ROHU_029253 (Major vault protein), Labeo rohita

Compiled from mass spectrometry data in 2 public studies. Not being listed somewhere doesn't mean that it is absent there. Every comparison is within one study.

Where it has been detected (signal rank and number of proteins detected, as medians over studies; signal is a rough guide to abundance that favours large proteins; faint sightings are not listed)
  intestine	no. 74 of 2000 (1 study)
  kidney	no. 190 of 820 (1 study)
  kidney (Labeo rohita with Edwardsiella tarda)	no. 220 of 660 (1 study)